## Escherichia coli uxaC – Uronate isomerase

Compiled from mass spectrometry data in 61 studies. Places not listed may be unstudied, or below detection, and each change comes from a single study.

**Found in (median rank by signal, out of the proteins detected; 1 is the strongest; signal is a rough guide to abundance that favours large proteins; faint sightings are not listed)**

cultured cells (Escherichia coli with Eggerthella lenta); rank 260 of 1300 (1 study)
cultured cells (Escherichia coli with Escherichia virus T7); rank 530 of 2700 (1 study)
cultured cells (Escherichia coli with Escherichia phage hildybeyeler); rank 650 of 2400 (1 study)
cultured cells; rank 630 of 1900 (50 studies, middle half 440 to 900)
adhered cells; rank 500 of 1000 (1 study)
biofilm; rank 940 of 2100 (2 studies, 900 to 990)

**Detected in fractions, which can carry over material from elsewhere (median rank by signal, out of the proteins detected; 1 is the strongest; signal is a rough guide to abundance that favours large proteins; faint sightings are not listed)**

cultured cells, soluble high molecular weight fraction; rank 300 of 1800 (1 study)
cultured cells, inclusion bodies; rank 320 of 1100 (1 study)
culture medium (Escherichia phage lambda with Escherichia coli); rank 370 of 1500 (1 study)

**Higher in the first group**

Escherichia coli K-12 cells; editing-deficient IleRS vs wild-type IleRS, both with clpB deletion and valine added: 1.6× (n=4)
Escherichia coli K-12 cells; editing-deficient IleRS vs wild-type IleRS, both with clpB deletion and norvaline added: 2× (n=4)
Escherichia coli K-12 DH5α cells grown in M9LB medium; early stationary phase vs exponential phase: 1.6× (n=3)
Escherichia coli K-12 MG1655 cells grown in Gutnick minimal medium and nitrogen-starved for 24 h; hfq deletion vs wild type: 1.5× (n=3)
engineered formatotrophic Escherichia coli K4 strains carrying the mevalonate pathway plasmid; evolved K4Me2 vs K4e parental strain, during mevalonate production: 2.6× (n=4)
human SNU-C5 colorectal cancer cells; EPEC-1 TirAA infection (2 h) vs uninfected: 35× (n=2)

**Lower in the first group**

biofilms of Escherichia coli strain Ec223; TMN vs water control: 1.7× (n=4)
uropathogenic Escherichia coli CFT073 cells grown in MOPS glucose minimal medium; fur ryhB double deletion vs wild type, anaerobic growth: 1.5× (n=3)
Escherichia coli K-12 MG1655 cells grown in MOPS glucose minimal medium; aerobic vs anaerobic growth, wild type: 1.6× (n=3)
Escherichia coli K-12 cells growing in LB; 90 min outgrowth vs stationary phase (0 min): 2.4× (n=2)
extraintestinal pathogenic Escherichia coli strain UTI89 grown in LB to mid-log phase; miaA deletion vs wild type: 1.7× (n=3)
Escherichia coli K-12 DH5α cells grown in M9LB medium; exponential phase vs lag phase: 1.5× (n=3)
Escherichia coli ATCC 25922 grown to early stationary phase in Mueller-Hinton broth; nitroxoline-resistant mutant M1 vs wild type: 1.8× (n=4)
Escherichia coli ATCC 25922 grown to early stationary phase in Mueller-Hinton broth; nitroxoline-resistant mutant M10 vs wild type: 5.5× (n=4)
Escherichia coli K-12 MG1655 cultures; lon E240K suppressor vs rnpA49 parent, both at 30 C: 2.3× (n=2)
Escherichia coli K-12 MG1655 cultures; lon E240K suppressor vs rnpA49 parent, both at 40 C: 2.2× (n=2)
Escherichia coli K-12 MG1655 cultures; 5x rnpA49 amplification vs rnpA49 parent, both at 30 C: 1.9× (n=2)
Escherichia coli K-12 MG1655 cultures; 5x rnpA49 amplification vs rnpA49 parent, both at 40 C: 1.9× (n=2)
Escherichia coli BW25113 cells grown anaerobically in LB with nitrate; tusA deletion vs wild type: 2.4× (n=3)
Escherichia coli BW25113 cells grown anaerobically in LB with nitrate; mnmA deletion vs wild type: 2.3× (n=3)
Escherichia coli BW25113 cells grown anaerobically in LB with nitrate; 2,2'-dipyridyl (iron chelation) vs no chelator, in tusA deletion: 1.8× (n=3)
soluble fraction of E. coli delta metC cells grown in minimal medium to stationary phase; Resc4 expression vs natural metC expression: 4.9× (n=3)

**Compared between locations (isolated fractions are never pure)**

Escherichia coli K-12 MG1655 cells grown in LB to early stationary phase; Tris/Triton X-100-soluble fraction vs Tris-soluble fraction: quantified only in Tris-soluble (n=3)